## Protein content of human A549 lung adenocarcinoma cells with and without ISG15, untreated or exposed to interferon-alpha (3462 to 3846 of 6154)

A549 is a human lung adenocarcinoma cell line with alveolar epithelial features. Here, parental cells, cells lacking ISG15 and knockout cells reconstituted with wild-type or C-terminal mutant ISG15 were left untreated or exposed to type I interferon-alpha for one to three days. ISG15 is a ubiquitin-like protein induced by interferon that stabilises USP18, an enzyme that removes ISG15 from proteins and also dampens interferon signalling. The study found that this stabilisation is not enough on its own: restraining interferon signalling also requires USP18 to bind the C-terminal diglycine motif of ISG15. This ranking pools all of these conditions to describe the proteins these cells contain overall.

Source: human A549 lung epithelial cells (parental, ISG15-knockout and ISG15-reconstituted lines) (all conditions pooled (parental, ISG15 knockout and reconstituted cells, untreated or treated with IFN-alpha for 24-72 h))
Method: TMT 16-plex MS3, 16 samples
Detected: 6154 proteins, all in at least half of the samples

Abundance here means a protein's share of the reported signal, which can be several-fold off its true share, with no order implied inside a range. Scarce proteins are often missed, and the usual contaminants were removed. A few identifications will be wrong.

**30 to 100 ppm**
gene,description
AAK1,AP2-associated protein kinase 1
AARS2,"Alanine--tRNA ligase, mitochondrial"
AARSD1,Alanyl-tRNA editing protein Aarsd1
ABCB8,Mitochondrial potassium channel ATP-binding subunit
ABCF3,ATP-binding cassette sub-family F member 3
ABHD11,sn-1-specific diacylglycerol lipase ABHD11
ABHD16A,Phosphatidylserine lipase ABHD16A
ABRAXAS2,BRISC complex subunit Abraxas 2
ACAD11,Acyl-CoA dehydrogenase family member 11
AGPAT5,1-acyl-sn-glycerol-3-phosphate acyltransferase epsilon
ALDH16A1,Aldehyde dehydrogenase family 16 member A1
ALG2,"Alpha-1,3/1,6-mannosyltransferase ALG2"
ANAPC5,Anaphase-promoting complex subunit 5
ANKRD28,Serine/threonine-protein phosphatase 6 regulatory ankyrin repeat subunit A
APOOL,MICOS complex subunit MIC27
ARFRP1,ADP-ribosylation factor-related protein 1
ARMC1,Armadillo repeat-containing protein 1
ARSL,Arylsulfatase L
ASCC1,Activating signal cointegrator 1 complex subunit 1
ATOX1,Copper transport protein ATOX1
ATP6V1F,V-type proton ATPase subunit F
AVEN,Cell death regulator Aven
B4GALT4,"Beta-1,4-galactosyltransferase 4"
BACC1,BPTF-associated chromatin complex component 1
BCKDHA,"2-oxoisovalerate dehydrogenase subunit alpha, mitochondrial"
BLTP3B,Bridge-like lipid transfer protein family member 3B
BNIP1,Vesicle transport protein SEC20
BOLA3,BolA-like protein 3
BRD7,Bromodomain-containing protein 7
BRD8,Bromodomain-containing protein 8
BTN2A1,Butyrophilin subfamily 2 member A1
BUD23,18S rRNA (guanine-N(7))-methyltransferase
C18orf21,UPF0711 protein C18orf21
C18orf32,UPF0729 protein C18orf32
C2CD5,C2 domain-containing protein 5
C8orf33,UPF0488 protein C8orf33
CACTIN,Splicing factor Cactin
CALB2,Calretinin
CAMLG,Guided entry of tail-anchored proteins factor CAMLG
CAPN5,Calpain-5
CARS2,"Probable cysteine--tRNA ligase, mitochondrial"
CASP7,Caspase-7
CAV2,Caveolin-2
CAVIN3,Caveolae-associated protein 3
CCDC186,Coiled-coil domain-containing protein 186
CCDC50,Coiled-coil domain-containing protein 50
CCDC91,Coiled-coil domain-containing protein 91
CD276,CD276 antigen
CDC37L1,Hsp90 co-chaperone Cdc37-like 1
CDH17,Cadherin-17
CDK5,Cyclin-dependent kinase 5
CENPC,Centromere protein C
CENPH,Centromere protein H
CENPS,Centromere protein S
CGGBP1,CGG triplet repeat-binding protein 1
CHLSN,Protein cholesin
CLEC16A,Protein CLEC16A
CLPTM1L,Lipid scramblase CLPTM1L
CLU,Clusterin
CMC2,COX assembly mitochondrial protein 2 homolog
CMSS1,Protein CMSS1
CNNM1,Metal transporter CNNM1
CNOT9,CCR4-NOT transcription complex subunit 9
COG2,Conserved oligomeric Golgi complex subunit 2
COMMD10,COMM domain-containing protein 10
COMMD6,COMM domain-containing protein 6
COQ3,"Ubiquinone biosynthesis O-methyltransferase, mitochondrial"
COX17,Cytochrome c oxidase copper chaperone
COX7A2,"Cytochrome c oxidase subunit 7A2, mitochondrial"
CREB1,Cyclic AMP-responsive element-binding protein 1
CRIM1,Cysteine-rich motor neuron 1 protein
CRYBG3,Very large A-kinase anchor protein
CSNK1E,Casein kinase I isoform epsilon
CTDSPL2,CTD small phosphatase-like protein 2
CTSV,Cathepsin L2
CTU2,Cytoplasmic tRNA 2-thiolation protein 2
CXADR,Coxsackievirus and adenovirus receptor
CYB5B,Cytochrome b5 type B
DCAF7,DDB1- and CUL4-associated factor 7
DCK,Deoxycytidine kinase
DCPS,m7GpppX diphosphatase
DCTN5,Dynactin subunit 5
DCTPP1,dCTP pyrophosphatase 1
DDAH1,"N(G),N(G)-dimethylarginine dimethylaminohydrolase 1"
DDAH2,Putative hydrolase DDAH2
DDRGK1,DDRGK domain-containing protein 1
DDX49,Probable ATP-dependent RNA helicase DDX49
DGLUCY,"D-glutamate cyclase, mitochondrial"
DHRS3,Short-chain dehydrogenase/reductase 3
DHTKD1,2-oxoadipate dehydrogenase complex component E1
DHX40,Probable ATP-dependent RNA helicase DHX40
DIAPH2,Protein diaphanous homolog 2
DIAPH3,Protein diaphanous homolog 3
DIS3L2,DIS3-like exonuclease 2
DMAP1,DNA methyltransferase 1-associated protein 1
DNAJB6,DnaJ homolog subfamily B member 6
DPY19L1,Protein C-mannosyl-transferase DPY19L1
DUS2,tRNA-dihydrouridine(20) synthase [NAD(P)+]-like
DUS3L,tRNA-dihydrouridine(47) synthase [NAD(P)(+)]-like
DUSP3,Dual specificity protein phosphatase 3
DYSF,Dysferlin
EAPP,E2F-associated phosphoprotein
EHMT2,Histone-lysine N-methyltransferase EHMT2
EI24,Etoposide-induced protein 2.4 homolog
EIF4ENIF1,Eukaryotic translation initiation factor 4E transporter
ENOPH1,Enolase-phosphatase E1
ERCC3,General transcription and DNA repair factor IIH helicase/translocase subunit XPB
EXT2,Exostosin-2
F11R,Junctional adhesion molecule A
FAHD2A,"Oxaloacetate tautomerase FAHD2A, mitochondrial"
FAM162A,Protein FAM162A
FAM83H,Protein FAM83H
FAM98B,Protein FAM98B
FBXO11,F-box only protein 11
FCHO2,F-BAR domain only protein 2
FLAD1,FAD synthase
FNBP1,Formin-binding protein 1
FOCAD,Focadhesin
FUNDC2,FUN14 domain-containing protein 2
GABARAPL2,Gamma-aminobutyric acid receptor-associated protein-like 2
GABPB1,GA-binding protein subunit beta-1
GALK2,N-acetylgalactosamine kinase
GALNT1,Polypeptide N-acetylgalactosaminyltransferase 1
GBP4,Guanylate-binding protein 4
GCNT3,"Beta-1,3-galactosyl-O-glycosyl-glycoprotein beta-1,6-N-acetylglucosaminyltransferase 3"
GDE1,Glycerophosphodiester phosphodiesterase 1
GFUS,GDP-L-fucose synthase
GGCX,Vitamin K-dependent gamma-carboxylase
GHDC,GH3 domain-containing protein
GHITM,Growth hormone-inducible transmembrane protein
GIPC1,PDZ domain-containing protein GIPC1
GLE1,mRNA export factor GLE1
GLUL,Glutamine synthetase
GMPPA,Mannose-1-phosphate guanylyltransferase regulatory subunit alpha
GNG5,Guanine nucleotide-binding protein G(I)/G(S)/G(O) subunit gamma-5
GNPNAT1,Glucosamine 6-phosphate N-acetyltransferase
GOPC,Golgi-associated PDZ and coiled-coil motif-containing protein
GPD1L,Glycerol-3-phosphate dehydrogenase 1-like protein
GTF2H1,General transcription factor IIH subunit 1
HDGFL3,Hepatoma-derived growth factor-related protein 3
HECTD3,E3 ubiquitin-protein ligase HECTD3
HINT3,Adenosine 5'-monophosphoramidase HINT3
HIP1R,Huntingtin-interacting protein 1-related protein
HMG20A,High mobility group protein 20A
HSDL1,Inactive hydroxysteroid dehydrogenase-like protein 1
IBTK,Inhibitor of Bruton tyrosine kinase
IMP3,U3 small nucleolar ribonucleoprotein protein IMP3
INCENP,Inner centromere protein
INPP5K,Inositol polyphosphate 5-phosphatase K
INTS11,Integrator complex subunit 11
INTS3,Integrator complex subunit 3
INTS4,Integrator complex subunit 4
INTS6,Integrator complex subunit 6
IRF2BP1,Interferon regulatory factor 2-binding protein 1
ISG20L2,Interferon-stimulated 20 kDa exonuclease-like 2
ITCH,E3 ubiquitin-protein ligase Itchy homolog
ITM2B,Integral membrane protein 2B
ITPR2,"Inositol 1,4,5-trisphosphate-gated calcium channel ITPR2"
JMJD6,Bifunctional arginine demethylase and lysyl-hydroxylase JMJD6
KIAA1143,Uncharacterized protein KIAA1143
KIF15,Kinesin-like protein KIF15
KMT2A,Histone-lysine N-methyltransferase 2A
L3HYPDH,Trans-3-hydroxy-L-proline dehydratase
LAMTOR5,Ragulator complex protein LAMTOR5
LGALS8,Galectin-8
LMBRD2,G-protein coupled receptor-associated protein LMBRD2
LPCAT2,Lysophosphatidylcholine acyltransferase 2
LPGAT1,Acyl-CoA:lysophosphatidylglycerol acyltransferase 1
LRP1,Prolow-density lipoprotein receptor-related protein 1
LRRC40,Leucine-rich repeat-containing protein 40
LSM12,Protein LSM12
LTBR,Tumor necrosis factor receptor superfamily member 3
LTN1,E3 ubiquitin-protein ligase listerin
MALT1,Mucosa-associated lymphoid tissue lymphoma translocation protein 1
MAN1B1,"Endoplasmic reticulum mannosyl-oligosaccharide 1,2-alpha-mannosidase"
MBD2,Methyl-CpG-binding domain protein 2
MCRIP1,Mapk-regulated corepressor-interacting protein 1
MCUB,"Calcium uniporter regulatory subunit MCUb, mitochondrial"
MED24,Mediator of RNA polymerase II transcription subunit 24
MICOS13,MICOS complex subunit MIC13
MOB2,MOB kinase activator 2
MOB4,MOB-like protein phocein
MORF4L2,Mortality factor 4-like protein 2
MPG,DNA-3-methyladenine glycosylase
MPZL1,Myelin protein zero-like protein 1
MRM1,"rRNA methyltransferase 1, mitochondrial"
MRPL20,Large ribosomal subunit protein bL20m
MRPL4,Large ribosomal subunit protein uL4m
MRPS21,Small ribosomal subunit protein bS21m
MRPS34,Small ribosomal subunit protein mS34
MUL1,Mitochondrial ubiquitin ligase activator of NFKB 1
MVD,Diphosphomevalonate decarboxylase
MYO9B,Unconventional myosin-IXb
NCAPD3,Condensin-2 complex subunit D3
NCAPG2,Condensin-2 complex subunit G2
NDUFAF4,NADH dehydrogenase [ubiquinone] 1 alpha subcomplex assembly factor 4
NDUFS5,NADH dehydrogenase [ubiquinone] iron-sulfur protein 5
NEO1,Neogenin
NFIC,Nuclear factor 1 C-type
NOM1,Nucleolar MIF4G domain-containing protein 1
NR0B1,Nuclear receptor subfamily 0 group B member 1
NRAS,GTPase NRas
NT5C,"5'(3')-deoxyribonucleotidase, cytosolic type"
NUDCD3,NudC domain-containing protein 3
NUP37,Nucleoporin Nup37
OGFOD1,Prolyl 3-hydroxylase OGFOD1
ORC3,Origin recognition complex subunit 3
OSBPL10,Oxysterol-binding protein-related protein 10
OXR1,Oxidation resistance protein 1
OXSM,"3-oxoacyl-[acyl-carrier-protein] synthase, mitochondrial"
P3H3,Prolyl 3-hydroxylase 3
PARP2,Poly [ADP-ribose] polymerase 2
PCBD2,Pterin-4-alpha-carbinolamine dehydratase 2
PCYT2,Ethanolamine-phosphate cytidylyltransferase
PDPK1,3-phosphoinositide-dependent protein kinase 1
PECR,Peroxisomal trans-2-enoyl-CoA reductase
PHF10,PHD finger protein 10
PHF2,Lysine-specific demethylase PHF2
PHF20L1,PHD finger protein 20-like protein 1
PHF21A,PHD finger protein 21A
PHF23,PHD finger protein 23
PIK3C3,Phosphatidylinositol 3-kinase catalytic subunit type 3
PIP4P1,"Type 1 phosphatidylinositol 4,5-bisphosphate 4-phosphatase"
POLA2,DNA polymerase alpha subunit B
POLE3,DNA polymerase epsilon subunit 3
POLR2J,DNA-directed RNA polymerase II subunit RPB11-a
POLR2L,"DNA-directed RNA polymerases I, II, and III subunit RPABC5"
POLR3B,DNA-directed RNA polymerase III subunit RPC2
POLR3D,DNA-directed RNA polymerase III subunit RPC4
POLR3E,DNA-directed RNA polymerase III subunit RPC5
PPL,Periplakin
PPP1R12C,Protein phosphatase 1 regulatory subunit 12C
PPP2R1B,Serine/threonine-protein phosphatase 2A 65 kDa regulatory subunit A beta isoform
PPP6R1,Serine/threonine-protein phosphatase 6 regulatory subunit 1
PRCC,Proline-rich protein PRCC
PRCP,Lysosomal Pro-X carboxypeptidase
PRKAR1B,cAMP-dependent protein kinase type I-beta regulatory subunit
PRKCD,Protein kinase C delta type
PRNP,Major prion protein
PRORP,Mitochondrial ribonuclease P catalytic subunit
PRPF18,Pre-mRNA-splicing factor 18
PRPF38B,Pre-mRNA-splicing factor 38B
PRPF39,Pre-mRNA-processing factor 39
PRRT3,Proline-rich transmembrane protein 3
PTCD2,"Pentatricopeptide repeat-containing protein 2, mitochondrial"
PTPN6,Tyrosine-protein phosphatase non-receptor type 6
PTPRA,Receptor-type tyrosine-protein phosphatase alpha
PTPRK,Receptor-type tyrosine-protein phosphatase kappa
PTPRS,Receptor-type tyrosine-protein phosphatase S
PVR,Poliovirus receptor
PYCR3,Pyrroline-5-carboxylate reductase 3
QRSL1,"Glutamyl-tRNA(Gln) amidotransferase subunit A, mitochondrial"
RAB31,Ras-related protein Rab-31
RAB32,Ras-related protein Rab-32
RAB3B,Ras-related protein Rab-3B
RABEP2,Rab GTPase-binding effector protein 2
RAD23A,UV excision repair protein RAD23 homolog A
RAMAC,RNA guanine-N7 methyltransferase activating subunit
RASAL2,Ras GTPase-activating protein nGAP
RB1CC1,RB1-inducible coiled-coil protein 1
RBM45,RNA-binding protein 45
RBM7,RNA-binding protein 7
RBPJ,Recombining binding protein suppressor of hairless
RBSN,Rabenosyn-5
RELL1,RELT-like protein 1
RFK,Riboflavin kinase
RGPD5,RANBP2-like and GRIP domain-containing protein 5/6
RHBDF2,Inactive rhomboid protein 2
RIOK3,Serine/threonine-protein kinase RIO3
RNF13,E3 ubiquitin-protein ligase RNF13
RNF2,E3 ubiquitin-protein ligase RING2
RPP25,Ribonuclease P protein subunit p25
RPP40,Ribonuclease P protein subunit p40
RPRD1B,Regulation of nuclear pre-mRNA domain-containing protein 1B
RPS6KA6,Ribosomal protein S6 kinase alpha-6
RRAGC,Ras-related GTP-binding protein C
RRM2,Ribonucleoside-diphosphate reductase subunit M2
RSBN1L,Lysine-specific demethylase RSBN1L
RTCA,RNA 3'-terminal phosphate cyclase
SARM1,NAD(+) hydrolase SARM1
SCAMP2,Secretory carrier-associated membrane protein 2
SCML2,Sex comb on midleg-like protein 2
SEC24A,Protein transport protein Sec24A
SENP1,Sentrin-specific protease 1
SETD1A,Histone-lysine N-methyltransferase SETD1A
SH3BGRL3,SH3 domain-binding glutamic acid-rich-like protein 3
SH3D19,SH3 domain-containing protein 19
SH3GLB2,Endophilin-B2
SHANK2,SH3 and multiple ankyrin repeat domains protein 2
SIL1,Nucleotide exchange factor SIL1
SIRT2,NAD-dependent protein deacetylase sirtuin-2
SLC15A4,Solute carrier family 15 member 4
SLC16A7,Monocarboxylate transporter 2
SLC39A14,Metal cation symporter ZIP14
SLX9,Ribosome biogenesis protein SLX9 homolog
SMARCAL1,SWI/SNF-related matrix-associated actin-dependent regulator of chromatin subfamily A-like protein 1
SMARCB1,SWI/SNF-related matrix-associated actin-dependent regulator of chromatin subfamily B member 1
SNF8,Vacuolar-sorting protein SNF8
SPAST,Spastin
SPATA20,Spermatogenesis-associated protein 20
SPCS1,Signal peptidase complex subunit 1
SPG21,Maspardin
SPINT2,Kunitz-type protease inhibitor 2
SPRYD7,SPRY domain-containing protein 7
SPTY2D1,Protein SPT2 homolog
SRA1,Steroid receptor RNA activator 1
SRPK2,SRSF protein kinase 2
ST13,Hsc70-interacting protein
STEAP3,Metalloreductase STEAP3
STEEP1,STING ER exit protein
STRIP1,Striatin-interacting protein 1
STRN4,Striatin-4
STX17,Syntaxin-17
TACC3,Transforming acidic coiled-coil-containing protein 3
TAF1,Transcription initiation factor TFIID subunit 1
TAF4,Transcription initiation factor TFIID subunit 4
TAMM41,"Phosphatidate cytidylyltransferase, mitochondrial"
TCAF1,TRPM8 channel-associated factor 1
TDP2,Tyrosyl-DNA phosphodiesterase 2
TFIP11,Tuftelin-interacting protein 11
TFPI2,Tissue factor pathway inhibitor 2
THG1L,Probable tRNA(His) guanylyltransferase
TIMM10B,Mitochondrial import inner membrane translocase subunit Tim10 B
TIMM8B,Mitochondrial import inner membrane translocase subunit Tim8 B
TMA16,Translation machinery-associated protein 16
TMEM11,"Transmembrane protein 11, mitochondrial"
TMEM115,Transmembrane protein 115
TNIP1,TNFAIP3-interacting protein 1
TNPO3,Transportin-3
TNS4,Tensin-4
TOMM6,Mitochondrial import receptor subunit TOM6 homolog
TOR4A,Torsin-4A
TP53BP2,Apoptosis-stimulating of p53 protein 2
TRAF2,TNF receptor-associated factor 2
TRAPPC3,Trafficking protein particle complex subunit 3
TRAPPC4,Trafficking protein particle complex subunit 4
TRAPPC8,Trafficking protein particle complex subunit 8
TRIM14,Tripartite motif-containing protein 14
TRIM56,E3 ubiquitin-protein ligase TRIM56
TRIP4,Activating signal cointegrator 1
TRIP6,Thyroid receptor-interacting protein 6
TRUB1,Pseudouridylate synthase TRUB1
TSPAN6,Tetraspanin-6
TSR3,18S rRNA aminocarboxypropyltransferase
TST,Thiosulfate sulfurtransferase
TTC9C,Tetratricopeptide repeat protein 9C
TTI2,TELO2-interacting protein 2
TTK,Dual specificity protein kinase TTK
TTN,Titin
TUBGCP3,Gamma-tubulin complex component 3
TXN2,"Thioredoxin, mitochondrial"
UBE2L3,Ubiquitin-conjugating enzyme E2 L3
UBE2V2,Ubiquitin-conjugating enzyme E2 variant 2
UBE3C,Ubiquitin-protein ligase E3C
UBE4B,Ubiquitin conjugation factor E4 B
UFC1,Ubiquitin-fold modifier-conjugating enzyme 1
UNC93B1,Protein unc-93 homolog B1
UQCC2,Ubiquinol-cytochrome c reductase complex assembly factor 2
UQCRH,"Cytochrome b-c1 complex subunit 6, mitochondrial"
URB2,Unhealthy ribosome biogenesis protein 2 homolog
USE1,Vesicle transport protein USE1
USP48,Ubiquitin carboxyl-terminal hydrolase 48
VEZF1,Vascular endothelial zinc finger 1
VMA22,Vacuolar ATPase assembly protein VMA22
VPS13A,Intermembrane lipid transfer protein VPS13A
VPS25,Vacuolar protein-sorting-associated protein 25
VPS4A,Vacuolar protein sorting-associated protein 4A
WAC,WW domain-containing adapter protein with coiled-coil
WDR74,WD repeat-containing protein 74
WFS1,Wolframin
XAF1,XIAP-associated factor 1
XRCC4,DNA repair protein XRCC4
YIPF5,Protein YIPF5
YTHDF1,YTH domain-containing family protein 1
ZC3H7A,Zinc finger CCCH domain-containing protein 7A
ZDHHC5,Palmitoyltransferase ZDHHC5
ZFAND6,AN1-type zinc finger protein 6
ZFC3H1,Zinc finger C3H1 domain-containing protein
ZFP91,E3 ubiquitin-protein ligase ZFP91
ZFYVE19,Abscission/NoCut checkpoint regulator
ZNF148,Zinc finger protein 148
ZNF579,Zinc finger protein 579
ZNF618,Zinc finger protein 618
ZNF622,Cytoplasmic 60S subunit biogenesis factor ZNF622
ZNRD2,Protein ZNRD2